# Proteome of mitochondria isolated from mouse brown adipose tissue (rows 1–185 of 1487)

Mitochondria were isolated from the brown adipose tissue of control mice and their proteins measured by label-free mass spectrometry. Brown fat mitochondria use uncoupling protein 1 (UCP1) to let protons leak across the inner membrane, releasing the energy from fat oxidation as heat instead of ATP. These control animals serve as a reference for mice lacking LETMD1, an inner-membrane protein needed for normal cristae and thermogenesis in brown adipocytes.

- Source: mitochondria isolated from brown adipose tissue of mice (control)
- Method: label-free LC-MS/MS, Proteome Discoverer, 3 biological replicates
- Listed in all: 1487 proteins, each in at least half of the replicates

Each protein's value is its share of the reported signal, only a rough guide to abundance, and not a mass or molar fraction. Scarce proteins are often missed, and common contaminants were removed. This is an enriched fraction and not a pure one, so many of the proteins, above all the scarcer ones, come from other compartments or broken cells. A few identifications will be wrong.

| Rank | Gene | Description | Amount (%) | Usual location |
| --- | --- | --- | --- | --- |
| 1 | Aco2 | Aconitate hydratase, mitochondrial | 5.7 | mitochondrion |
| 2 | Hadha | Trifunctional enzyme subunit alpha, mitochondrial | 3.2 | mitochondrion |
| 3 | Acaa2 | 3-ketoacyl-CoA thiolase, mitochondrial | 3.1 | mitochondrion |
| 4 | Hadhb | Trifunctional enzyme subunit beta, mitochondrial | 2.3 | mitochondrion and endoplasmic reticulum |
| 5 | Acadl | Long-chain specific acyl-CoA dehydrogenase, mitochondrial | 2.1 |  |
| 6 | Acadvl | Very long-chain specific acyl-CoA dehydrogenase, mitochondrial | 2.1 | mitochondrion |
| 7 | Cs | Citrate synthase, mitochondrial | 1.6 | mitochondrion |
| 8 | Etfa | Electron transfer flavoprotein subunit alpha, mitochondrial | 1.4 | mitochondrion |
| 9 | Idh3a | Isocitrate dehydrogenase | 1.4 |  |
| 10 | Ogdh | 2-oxoglutarate dehydrogenase complex component E1 | 1.3 | mitochondrion and nucleus |
| 11 | Hspd1 | 60 kDa heat shock protein, mitochondrial | 1.3 | mitochondrion |
| 12 | Gpd2 | Glycerol-3-phosphate dehydrogenase, mitochondrial | 1.3 | mitochondrion |
| 13 | Uqcrc1 | Cytochrome b-c1 complex subunit 1, mitochondrial | 1.3 | mitochondrion |
| 14 | Pc | Pyruvate carboxylase, mitochondrial | 1.2 | mitochondrion |
| 15 | Mdh2 | Malate dehydrogenase, mitochondrial | 1.2 | mitochondrion |
| 16 | Ucp1 | Mitochondrial brown fat uncoupling protein 1 | 1.2 | mitochondrion |
| 17 | Idh3b | Isocitrate dehydrogenase | 1.1 |  |
| 18 | Sucla2 | Succinate--CoA ligase [ADP-forming] subunit beta, mitochondrial | 1.1 | mitochondrion |
| 19 | Uqcrc2 | Cytochrome b-c1 complex subunit 2, mitochondrial | 1.1 | mitochondrion |
| 20 | Acads | Short-chain specific acyl-CoA dehydrogenase, mitochondrial | 0.97 | mitochondrion |
| 21 | Pdha1 | Pyruvate dehydrogenase E1 component subunit alpha, somatic form, mitochondrial | 0.96 | mitochondrion |
| 22 | Sdha | Succinate dehydrogenase [ubiquinone] flavoprotein subunit, mitochondrial | 0.96 | mitochondrion |
| 23 | Cox4i1 | Cytochrome c oxidase subunit 4 isoform 1, mitochondrial | 0.95 | mitochondrion |
| 24 | Acadm | Medium-chain specific acyl-CoA dehydrogenase, mitochondrial | 0.94 | mitochondrion |
| 25 | Etfb | Electron transfer flavoprotein subunit beta | 0.93 | mitochondrion |
| 26 | Slc25a5 | ADP/ATP translocase 2 | 0.93 | mitochondrion and membrane |
| 27 | Acat1 | Acetyl-CoA acetyltransferase, mitochondrial | 0.92 | mitochondrion |
| 28 | Dlat | Dihydrolipoyllysine-residue acetyltransferase component of pyruvate dehydrogenase complex, mitochondrial | 0.87 | mitochondrion |
| 29 | Atp5f1b | ATP synthase F(1) complex catalytic subunit beta, mitochondrial | 0.77 | mitochondrion |
| 30 | Cox5a | Cytochrome c oxidase subunit 5A, mitochondrial | 0.76 | mitochondrion |
| 31 | Etfdh | Electron transfer flavoprotein-ubiquinone oxidoreductase, mitochondrial | 0.74 | mitochondrion |
| 32 | Mtco2 | Cytochrome c oxidase subunit 2 | 0.73 | mitochondrion |
| 33 | Cpt2 | Carnitine O-palmitoyltransferase 2, mitochondrial | 0.73 | mitochondrion |
| 34 | Dld | Dihydrolipoyl dehydrogenase, mitochondrial | 0.72 | mitochondrion and nucleus |
| 35 | Hspa9 | Stress-70 protein, mitochondrial | 0.72 | mitochondrion and nucleus |
| 36 | Aldh6a1 | Methylmalonate-semialdehyde/malonate-semialdehyde dehydrogenase [acylating], mitochondrial | 0.69 | mitochondrion |
| 37 | Cox6c | Cytochrome c oxidase subunit 6C | 0.66 | mitochondrion |
| 38 | Immt | MICOS complex subunit Mic60 | 0.66 | mitochondrion |
| 39 | Ndufs1 | NADH-ubiquinone oxidoreductase 75 kDa subunit, mitochondrial | 0.65 | mitochondrion |
| 40 | Pdhb | Pyruvate dehydrogenase E1 component subunit beta, mitochondrial | 0.64 | mitochondrion |
| 41 | Ndufa4 | Cytochrome c oxidase subunit NDUFA4 | 0.62 | mitochondrion |
| 42 | Cyc1 | Cytochrome c1, heme protein, mitochondrial | 0.58 | mitochondrion |
| 43 | Idh3g | Isocitrate dehydrogenase [NAD] subunit gamma 1, mitochondrial | 0.58 | mitochondrion |
| 44 | Acsl1 | Long-chain-fatty-acid--CoA ligase 1 | 0.58 | mitochondrion and peroxisome |
| 45 | Uqcrh | Cytochrome b-c1 complex subunit 6, mitochondrial | 0.58 | mitochondrion |
| 46 | Decr1 | 2,4-dienoyl-CoA reductase [(3E)-enoyl-CoA-producing], mitochondrial | 0.57 | mitochondrion |
| 47 | Idh2 | Isocitrate dehydrogenase [NADP], mitochondrial | 0.56 | mitochondrion |
| 48 | Uqcrb | Cytochrome b-c1 complex subunit 7 | 0.56 | mitochondrion |
| 49 | Uqcrfs1 | Cytochrome b-c1 complex subunit Rieske, mitochondrial | 0.56 | mitochondrion |
| 50 | Sdhb | Succinate dehydrogenase [ubiquinone] iron-sulfur subunit, mitochondrial | 0.54 | mitochondrion |
| 51 | Eci1 | Enoyl-CoA delta isomerase 1, mitochondrial | 0.54 | mitochondrion |
| 52 | Fh | Fumarate hydratase, mitochondrial | 0.52 | mitochondrion and cytoplasm |
| 53 | Dlst | Dihydrolipoyllysine-residue succinyltransferase component of 2-oxoglutarate dehydrogenase complex, mitochondrial | 0.51 | mitochondrion and nucleus |
| 54 | Hadh | Hydroxyacyl-coenzyme A dehydrogenase, mitochondrial | 0.5 | mitochondrion and nucleus |
| 55 | Slc25a20 | Mitochondrial carnitine/acylcarnitine carrier protein | 0.47 | mitochondrion |
| 56 | Hk2 | Hexokinase-2 | 0.47 | mitochondrion and cytoplasm |
| 57 | Cox5b | Cytochrome c oxidase subunit 5B, mitochondrial | 0.47 | mitochondrion |
| 58 | Pcca | Propionyl-CoA carboxylase alpha chain, mitochondrial | 0.46 | mitochondrion |
| 59 | Atp5f1a | ATP synthase F(1) complex subunit alpha, mitochondrial | 0.44 | mitochondrion and cell membrane |
| 60 | Uqcrq | Cytochrome b-c1 complex subunit 8 | 0.42 | mitochondrion |
| 61 | Cycs | Cytochrome c, somatic | 0.42 | mitochondrion |
| 62 | Suclg1 | Succinate--CoA ligase [ADP/GDP-forming] subunit alpha, mitochondrial | 0.41 | mitochondrion |
| 63 | Echs1 | Enoyl-CoA hydratase, mitochondrial | 0.41 | mitochondrion |
| 64 | Hspe1 | 10 kDa heat shock protein, mitochondrial | 0.4 | mitochondrion |
| 65 | Cpt1b | Carnitine O-palmitoyltransferase 1, muscle isoform | 0.39 | mitochondrion |
| 66 | Slc25a1 | Tricarboxylate transport protein, mitochondrial | 0.39 | mitochondrion |
| 67 | Sod2 | Superoxide dismutase [Mn], mitochondrial | 0.39 | mitochondrion |
| 68 | Crat | Carnitine O-acetyltransferase | 0.37 |  |
| 69 | Ndufv1 | NADH dehydrogenase [ubiquinone] flavoprotein 1, mitochondrial | 0.37 | mitochondrion |
| 70 | Mpc1 | Mitochondrial pyruvate carrier 1 | 0.36 | mitochondrion |
| 71 | Tkt | Transketolase | 0.35 |  |
| 72 | Hbb-bs | Beta-globin | 0.35 |  |
| 73 | Tufm | Elongation factor Tu, mitochondrial | 0.35 | mitochondrion |
| 74 | Vwa8 | von Willebrand factor A domain-containing protein 8 | 0.34 | mitochondrion |
| 75 | Aldh2 | Aldehyde dehydrogenase, mitochondrial | 0.32 | mitochondrion |
| 76 | Myh4 | Myosin-4 | 0.31 | cytoplasm and myofibril |
| 77 | Ndufa2 | NADH dehydrogenase [ubiquinone] 1 alpha subcomplex subunit 2 | 0.29 | mitochondrion |
| 78 | Cox6b1 | Cytochrome c oxidase subunit 6B1 | 0.29 | mitochondrion |
| 79 | Fasn | Fatty acid synthase | 0.28 | cytoplasm and melanosome |
| 80 | Ndufa10 | NADH dehydrogenase [ubiquinone] 1 alpha subcomplex subunit 10, mitochondrial | 0.27 | mitochondrion |
| 81 | Phb1 | Prohibitin 1 | 0.26 | mitochondrion and nucleus |
| 82 | Ndufb9 | NADH dehydrogenase [ubiquinone] 1 beta subcomplex subunit 9 | 0.25 | mitochondrion |
| 83 | Mpc2 | Mitochondrial pyruvate carrier 2 | 0.25 | mitochondrion |
| 84 | Ndufs2 | NADH dehydrogenase [ubiquinone] iron-sulfur protein 2, mitochondrial | 0.25 | mitochondrion |
| 85 | Phb2 | Prohibitin-2 | 0.24 | mitochondrion and cytoplasm |
| 86 | Lrpprc | Leucine-rich PPR motif-containing protein, mitochondrial | 0.24 | mitochondrion and nucleus |
| 87 | Pdhx | Pyruvate dehydrogenase protein X component, mitochondrial | 0.23 | mitochondrion |
| 88 | Letm1 | Mitochondrial proton/calcium exchanger protein | 0.23 | mitochondrion |
| 89 | Mccc2 | Methylcrotonoyl-CoA carboxylase beta chain, mitochondrial | 0.23 | mitochondrion |
| 90 | Ndufa8 | NADH dehydrogenase [ubiquinone] 1 alpha subcomplex subunit 8 | 0.22 | mitochondrion |
| 91 | Ndufv3 | Complex I-9kD | 0.21 |  |
| 92 | Ivd | Isovaleryl-CoA dehydrogenase, mitochondrial | 0.21 | mitochondrion |
| 93 | Dbt | Lipoamide acyltransferase component of branched-chain alpha-keto acid dehydrogenase complex, mitochondrial | 0.21 | mitochondrion |
| 94 | Opa1 | Dynamin-like GTPase OPA1, mitochondrial | 0.21 | mitochondrion |
| 95 | Ecsit | Evolutionarily conserved signaling intermediate in Toll pathway, mitochondrial | 0.21 |  |
| 96 | Aifm1 | Apoptosis-inducing factor 1, mitochondrial | 0.21 |  |
| 97 | Prdx3 | Thioredoxin-dependent peroxide reductase, mitochondrial | 0.2 | mitochondrion and cytoplasm |
| 98 | Slc25a4 | ADP/ATP translocase 1 | 0.2 | mitochondrion and membrane |
| 99 | Mccc1 | Methylcrotonoyl-CoA carboxylase subunit alpha, mitochondrial | 0.2 | mitochondrion |
| 100 | Glud1 | Glutamate dehydrogenase 1, mitochondrial | 0.2 | mitochondrion and endoplasmic reticulum |
| 101 | Pccb | Propionyl-CoA carboxylase beta chain, mitochondrial | 0.2 | mitochondrion |
| 102 | Coq9 | Ubiquinone biosynthesis protein COQ9, mitochondrial | 0.2 | mitochondrion |
| 103 | Trap1 | Heat shock protein 75 kDa, mitochondrial | 0.2 | mitochondrion |
| 104 | Cox7a1 | Cytochrome c oxidase subunit 7A1, mitochondrial | 0.2 | mitochondrion |
| 105 | Dnajc19 | Mitochondrial import inner membrane translocase subunit TIM14 | 0.19 |  |
| 106 | Bola3 | BolA-like protein 3 | 0.19 |  |
| 107 | Suclg2 | Succinate--CoA ligase [GDP-forming] subunit beta, mitochondrial | 0.19 | mitochondrion |
| 108 | Ech1 | Delta(3,5)-Delta(2,4)-dienoyl-CoA isomerase, mitochondrial | 0.19 | mitochondrion and peroxisome |
| 109 | Atad3a | ATPase family AAA domain-containing protein 3A | 0.19 | mitochondrion |
| 110 | Gatd3 | Glutamine amidotransferase-like class 1 domain-containing protein 3, mitochondrial | 0.18 | mitochondrion |
| 111 | Ndufa6 | NADH dehydrogenase [ubiquinone] 1 alpha subcomplex subunit 6 | 0.18 | mitochondrion |
| 112 | Coq8a | Atypical kinase COQ8A, mitochondrial | 0.18 | mitochondrion |
| 113 | Lonp1 | Lon protease homolog, mitochondrial | 0.18 | mitochondrion |
| 114 | Actc1 | Actin, alpha cardiac muscle 1 | 0.18 | cytoplasm and cytoskeleton |
| 115 | Plin1 | Perilipin-1 | 0.18 | endoplasmic reticulum and lipid droplet |
| 116 | Slc25a3 | Solute carrier family 25 member 3 | 0.17 | mitochondrion |
| 117 | Samm50 | Sorting and assembly machinery component 50 homolog | 0.17 | mitochondrion and cytoplasm |
| 118 | Hibch | 3-hydroxyisobutyryl-CoA hydrolase, mitochondrial | 0.17 | mitochondrion |
| 119 | Hba-a1 | Alpha globin 1 | 0.17 |  |
| 120 | Ak3 | GTP:AMP phosphotransferase AK3, mitochondrial | 0.17 | mitochondrion |
| 121 | Pam16 | Mitochondrial import inner membrane translocase subunit TIM16 | 0.17 | mitochondrion |
| 122 | Iars2 | Isoleucine--tRNA ligase, mitochondrial | 0.17 | mitochondrion |
| 123 | Slirp | SRA stem-loop-interacting RNA-binding protein, mitochondrial | 0.16 | mitochondrion and nucleus |
| 124 | Ndufb6 | Complex I-B17 | 0.16 |  |
| 125 | Bckdha | 2-oxoisovalerate dehydrogenase subunit alpha | 0.16 |  |
| 126 | Ndufa13 | NADH dehydrogenase [ubiquinone] 1 alpha subcomplex subunit 13 | 0.16 | mitochondrion and nucleus |
| 127 | Ndufc2 | NADH dehydrogenase [ubiquinone] 1 subunit C2 | 0.16 | mitochondrion |
| 128 | Aifm2 | Ferroptosis suppressor protein 1 | 0.15 | lipid droplet and cell membrane |
| 129 | Ndufb10 | NADH dehydrogenase [ubiquinone] 1 beta subcomplex subunit 10 | 0.15 | mitochondrion |
| 130 | Ehd2 | EH domain-containing protein 2 | 0.15 | cell membrane and membrane |
| 131 | Sptb | Spectrin beta chain, erythrocytic | 0.15 | cytoplasm and cytoskeleton |
| 132 | Ndufb3 | NADH dehydrogenase [ubiquinone] 1 beta subcomplex subunit 3 | 0.15 | mitochondrion |
| 133 | Acot2 | Acyl-coenzyme A thioesterase 2, mitochondrial | 0.15 | mitochondrion |
| 134 | Acly | ATP-citrate synthase | 0.14 |  |
| 135 | Ndufs4 | NADH dehydrogenase [ubiquinone] iron-sulfur protein 4, mitochondrial | 0.14 | mitochondrion |
| 136 | Slc4a1 | Band 3 anion transport protein | 0.14 | cell membrane and basolateral cell membrane |
| 137 | Cox7a2 | Cytochrome c oxidase subunit 7A2, mitochondrial | 0.14 | mitochondrion |
| 138 | Ndufa9 | NADH dehydrogenase [ubiquinone] 1 alpha subcomplex subunit 9, mitochondrial | 0.14 |  |
| 139 | Ndufa5 | NADH dehydrogenase [ubiquinone] 1 alpha subcomplex subunit 5 | 0.14 | mitochondrion |
| 140 | Fabp4 | Fatty acid-binding protein, adipocyte | 0.14 | cytoplasm and nucleus |
| 141 | Echdc3 | Enoyl-CoA hydratase domain-containing protein 3, mitochondrial | 0.14 | mitochondrion |
| 142 | Mtarc2 | Mitochondrial amidoxime reducing component 2 | 0.14 | mitochondrion and peroxisome |
| 143 | Ndufb7 | NADH dehydrogenase [ubiquinone] 1 beta subcomplex subunit 7 | 0.13 | mitochondrion |
| 144 | Chchd3 | MICOS complex subunit Mic19 | 0.13 | mitochondrion and cytoplasm |
| 145 | Cisd1 | CDGSH iron-sulfur domain-containing protein 1 | 0.13 | mitochondrion |
| 146 | Hsdl2 | Hydroxysteroid dehydrogenase-like protein 2 | 0.13 | peroxisome and mitochondrion |
| 147 | Ak2 | Adenylate kinase 2, mitochondrial | 0.12 | mitochondrion |
| 148 | Myl11 | Myosin regulatory light chain 11 | 0.12 |  |
| 149 | Letmd1 | LETM1 domain-containing protein 1 | 0.12 | mitochondrion and nucleus |
| 150 | Aldh4a1 | Delta-1-pyrroline-5-carboxylate dehydrogenase, mitochondrial | 0.12 | mitochondrion |
| 151 | Ndufa12 | NADH dehydrogenase [ubiquinone] 1 alpha subcomplex subunit 12 | 0.12 |  |
| 152 | Ndufs7 | NADH dehydrogenase [ubiquinone] iron-sulfur protein 7, mitochondrial | 0.12 | mitochondrion |
| 153 | Hibadh | 3-hydroxyisobutyrate dehydrogenase, mitochondrial | 0.12 | mitochondrion |
| 154 | Hsd17b10 | 3-hydroxyacyl-CoA dehydrogenase type-2 | 0.12 |  |
| 155 | Ndufaf3 | NADH dehydrogenase [ubiquinone] 1 alpha subcomplex assembly factor 3 | 0.11 | nucleus and mitochondrion |
| 156 | Slc25a35 | Solute carrier family 25 member 35 | 0.11 | mitochondrion |
| 157 | Mmut | Methylmalonyl-CoA mutase, mitochondrial | 0.11 | mitochondrion and cytoplasm |
| 158 | Gal3st4 | Galactose-3-O-sulfotransferase 4 | 0.11 |  |
| 159 | Ces1d | Carboxylesterase 1D | 0.11 | endoplasmic reticulum and cytoplasm |
| 160 | Atp5pd | ATP synthase peripheral stalk subunit d, mitochondrial | 0.11 | mitochondrion |
| 161 | Vdac2 | Non-selective voltage-gated ion channel VDAC2 | 0.11 | mitochondrion and membrane |
| 162 | Ndufs6 | NADH dehydrogenase [ubiquinone] iron-sulfur protein 6, mitochondrial | 0.11 | mitochondrion |
| 163 | Tmx2 | Thioredoxin-related transmembrane protein 2 | 0.11 | endoplasmic reticulum and mitochondrion |
| 164 | Atp5f1d | ATP synthase F(1) complex subunit delta, mitochondrial | 0.11 | mitochondrion |
| 165 | Acad8 | Isobutyryl-CoA dehydrogenase, mitochondrial | 0.11 | mitochondrion |
| 166 | Kgd4 | Alpha-ketoglutarate dehydrogenase component 4 | 0.11 | mitochondrion |
| 167 | Bcat2 | Branched-chain-amino-acid aminotransferase, mitochondrial | 0.11 | mitochondrion |
| 168 | Ndufs3 | NADH dehydrogenase [ubiquinone] iron-sulfur protein 3, mitochondrial | 0.11 | mitochondrion |
| 169 | Maob | Amine oxidase [flavin-containing] B | 0.11 | mitochondrion |
| 170 | Afg3l2 | Mitochondrial inner membrane m-AAA protease component AFG3L2 | 0.11 | mitochondrion |
| 171 | Eef1a1 | Elongation factor 1-alpha 1 | 0.11 | cytoplasm and nucleus |
| 172 | Mecr | Enoyl-[acyl-carrier-protein] reductase, mitochondrial | 0.1 | mitochondrion |
| 173 | Cox6a1 | Cytochrome c oxidase subunit 6A1, mitochondrial | 0.1 | mitochondrion |
| 174 | Vdac1 | Non-selective voltage-gated ion channel VDAC1 | 0.1 | mitochondrion and cell membrane |
| 175 | Spta1 | Spectrin alpha chain, erythrocytic 1 | 0.1 | cytoplasm and cytoskeleton |
| 176 | Vim | Vimentin | 0.098 | cytoplasm and cytoskeleton |
| 177 | Clybl | Citramalyl-CoA lyase, mitochondrial | 0.097 | mitochondrion |
| 178 | Alb | Albumin | 0.094 | secreted |
| 179 | Ndufb5 | NADH dehydrogenase [ubiquinone] 1 beta subcomplex subunit 5, mitochondrial | 0.094 | mitochondrion |
| 180 | Ndufa7 | NADH dehydrogenase [ubiquinone] 1 alpha subcomplex subunit 7 | 0.093 | mitochondrion |
| 181 | Pdk2 | [Pyruvate dehydrogenase (acetyl-transferring)] kinase isozyme 2, mitochondrial | 0.09 | mitochondrion |
| 182 | Cyb5r3 | NADH-cytochrome b5 reductase 3 | 0.09 | endoplasmic reticulum and mitochondrion |
| 183 | Apool | MICOS complex subunit Mic27 | 0.089 | mitochondrion |
| 184 | Ndufb11 | NADH dehydrogenase [ubiquinone] 1 beta subcomplex subunit 11, mitochondrial | 0.088 | mitochondrion |
| 185 | Eci2 | Enoyl-CoA delta isomerase 2 | 0.088 | mitochondrion and peroxisome |

The most abundant proteins are enzymes of fatty acid beta-oxidation (Hadha, Hadhb, Acaa2, Acadl, Acadvl) and the TCA cycle (Aco2, Cs, Idh3a, Ogdh, Mdh2), fitting an organelle built to burn lipid. UCP1 ranks among the top twenty alongside respiratory complex III subunits and glycerol-3-phosphate dehydrogenase (Gpd2), a hallmark of brown fat mitochondria.